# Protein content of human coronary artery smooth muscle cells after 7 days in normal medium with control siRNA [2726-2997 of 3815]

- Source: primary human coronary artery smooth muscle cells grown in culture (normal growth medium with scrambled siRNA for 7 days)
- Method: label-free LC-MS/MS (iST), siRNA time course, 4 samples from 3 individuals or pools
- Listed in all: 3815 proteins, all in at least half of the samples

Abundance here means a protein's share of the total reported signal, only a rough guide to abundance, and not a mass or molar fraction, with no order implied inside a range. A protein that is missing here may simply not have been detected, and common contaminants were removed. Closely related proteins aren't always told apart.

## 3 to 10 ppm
- CUB domain containing protein 1 (A0A0Y0BS51)
- Testicular tissue protein Li 61 (A0A140VJI7)
- cDNA FLJ76587, highly similar to Homo sapiens vitamin K epoxide reductase complex, subunit 1-like 1 (VKORC1L1), mRNA (A8K0F7)
- cDNA FLJ76257, highly similar to Homo sapiens DIP13 beta (DIP13B), mRNA (A8K3E7)
- cDNA FLJ77256, highly similar to Homo sapiens SH3-domain binding protein 4 (SH3BP4), mRNA (A8K594)
- Nitric oxide synthase-interacting protein (A8K670)
- cDNA FLJ76877, highly similar to Homo sapiens superkiller viralicidic activity 2-like 2 (SKIV2L2), mRNA (A8K6I4)
- cDNA FLJ76883, highly similar to Homo sapiens FKSG44 gene (FKSG44), mRNA (A8K6L3)
- Exosome complex exonuclease RRP44 (A8QI98)
- AAGAB
- ABR
- ACACA
- ACADSB
- AGO2
- ANTXR1
- APOOL
- ARL1
- ARL2BP
- ASAP2
- cDNA, FLJ92856, highly similar to Homo sapiens protein kinase, AMP-activated, beta 1 non-catalytic subunit (PRKAB1), mRNA (B2R6A0)
- cDNA, FLJ93141, highly similar to Homo sapiens coagulation factor XIII, A1 polypeptide (F13A1), mRNA (B2R6V9)
- cDNA, FLJ93166, highly similar to Homo sapiens heat shock 70kDa protein 6 (HSP70B') (HSPA6), mRNA (B2R6X5)
- cDNA, FLJ93335, highly similar to Homo sapiens PRP3 pre-mRNA processing factor 3 homolog (yeast) (PRPF3), mRNA (B2R791)
- Mitogen-activated protein kinase kinase kinase kinase (B2R928)
- Sodium/hydrogen exchanger (B2RAH2)
- cDNA, FLJ95044, highly similar to Homo sapiens interleukin-1 receptor-associated kinase 4 (IRAK4), mRNA (B2RAP9)
- cDNA, FLJ96114, highly similar to Homo sapiens bromodomain and WD repeat domain containing 2 (BRWD2), mRNA (B2RCJ6)
- cDNA, FLJ96419, highly similar to Homo sapiens fructosamine-3-kinase-related protein (FN3KRP), mRNA (B2RD19)
- cDNA, FLJ96603, highly similar to Homo sapiens actin-related protein 10 homolog (S. cerevisiae) (ACTR10), mRNA (B2RDG9)
- cDNA, FLJ96865 (B2RE11)
- cDNA, FLJ93148, highly similar to Homo sapiens RCD1 required for cell differentiation1 homolog (S. pombe) (RQCD1), mRNA (B2RE59)
- Actin-related protein 2/3 complex subunit 5 (B3KPC7)
- cDNA FLJ90522 fis, clone NT2RP4000108, highly similar to Neurofilament triplet L protein (B3KQI5)
- cDNA FLJ38675 fis, clone IMR322000243, highly similar to Nucleoporin Nup43 (B3KTT0)
- cDNA FLJ39965 fis, clone SPLEN2027157, highly similar to Homo sapiens tumor necrosis factor, alpha-induced protein 8 (TNFAIP8), mRNA (B3KUI2)
- cDNA FLJ56431, highly similar to Conserved oligomeric Golgi complex component 6 (B4DG73)
- cDNA FLJ52713, moderately similar to Mus musculus leucine rich repeat (in FLII) interacting protein 1 (Lrrfip1), mRNA (B4DPC0)
- cDNA FLJ59630, highly similar to Growth hormone-inducible transmembrane protein (B4DPG9)
- cDNA FLJ56414, highly similar to Homo sapiens proline-, glutamic acid-, leucine-rich protein 1 (PELP1), mRNA (B4DR36)
- MICOS complex subunit MIC60 (B4DS66)
- cDNA FLJ52980, highly similar to CD166 antigen (B4DX43)
- cDNA FLJ53677, highly similar to Drebrin-like protein (B4DXL9)
- cDNA FLJ59809, highly similar to Bone marrow stromal antigen 2 (B4E0Z6)
- cDNA FLJ55486, highly similar to Semaphorin-3C (B4E2I9)
- BAG5
- BOD1L1
- BOP1
- C9orf89
- CALHM5
- CAMK2B
- CAMK2G
- CASP8
- CD200
- CDK3
- CDKN2AIP
- CELF2
- CETN2
- CHP
- CHST14
- CHTOP
- CIAO1
- CLMP
- CLN5
- CLPP
- CNPY4
- COMMD6
- COMMD9
- CORO2B
- COX7A1
- COX7A2L
- CREB1
- CRELD2
- CRLF1
- CST3
- CSTF2T
- CTH
- CTSK
- CWC15
- CYP1B1
- DAK
- DDX18
- DDX23
- DKFZp686A24188
- DKFZp686L11144
- DNAJB6
- DOHH
- DPP9
- DRG2
- EBNA1BP2
- ECI2
- EEFSEC
- EMC3
- EPN2
- FABP4
- FAM234A
- FAT1
- FBN3
- FECH
- FERMT3
- FILIP1L
- FLJ22555
- FNBP1
- FTO
- GALNS
- GAP43
- GCSH
- GDF15
- GFM1
- GFPT2
- GIGYF2
- GLT8D1
- GLTP
- GNAI1
- GRAMD2B
- GTF2F2
- HCCS
- hCG_1998059
- HEG1
- HEL-S-20
- HINT3
- HOMER3
- HSD11B1
- IFIT1
- IFT25
- IKBKB
- IMPACT
- ITGB3
- IVD
- Ubiquitin carboxyl-terminal hydrolase MINDY (K7N7A8)
- KIF13A
- KIRREL1
- KPNA1
- KRT8
- LOXL4
- LPCAT1
- LSM1
- LSM8
- MACROH2A2
- MAPK9
- MCM6
- MCRIP1
- MGARP
- MICALL1
- MMP24OS
- MRPL1
- MRPL13
- MRPL43
- MRPL49
- MRPL58
- MRPS16
- MRPS23
- MSRA
- MTOR
- MYO18A
- NAV1
- NCBP1
- NDUFA12
- NDUFA3
- NDUFA7
- NDUFB9
- NEDD4
- NME2P1
- NMNAT1
- NPR2
- NUBP1
- NUP107
- NUP155
- NUP160
- NUP205
- OXR1
- PALS2
- PAM
- PARP1
- PDCD6IP
- PDGFRA
- PEX11B
- PGM5
- PIGK
- PIK3R4
- PLXND1
- PNPLA6
- POGLUT1
- POLR1C
- PPFIBP1-ALK
- PPM1A
- PPP2CA
- PRG1
- PRPF4B
- PRPF6
- PSME4
- PUDP
- Signal transducer and activator of transcription (Q59H39)
- Neuronal protein (Q7Z4X2)
- Full-length cDNA clone CS0DI035YL21 of Placenta of Homo sapiens (human) (Q86TY2)
- Dihydropyrimidinase-like 2 (Q86U75)
- TOB3 (Q96T67)
- QSOX2
- RAC2
- RBM17
- RBMS2
- RCC2
- RELA
- RETREG3
- RND3
- RPL32
- RPRD1B
- RPS6KA3
- RRAGA
- RRAGD
- SCAMP4
- SETD3
- SF3A2
- SIRT2
- SLAIN2
- SLC25A11
- SLC25A20
- SLC38A10
- SLC44A1
- SLC44A2
- SLIT1
- SMAD3
- SMAP2
- SMARCC2
- SMCHD1
- SMU1
- SNCG
- SOAT1
- SPNS1
- SQLE
- STARD5
- STBD1
- STUB1
- TAPBP
- TBCC
- THOC2
- TIMP3
- TMEM106B
- TMEM245
- TMEM30A
- TMEM59
- TPMT
- TRAPPC2B
- TRIM21
- TRIM56
- TRIP12
- TRPM6
- TXNDC9
- U2SURP
- UBE2D3
- UBE2R2
- UBE3A
- USP10
- USP11
- USP39
- VAC14
- VAMP5
- VLDLR
- VPS26B
- VPS26C
- VPS33A
- VPS35L
- VPS39
- VPS4A
- WASH
- WBP2
- WUGSC:H_DJ0560O14.1
- XPO7
- YIPF3
- YIPF4
- YLPM1
- ZFR
- ZNF326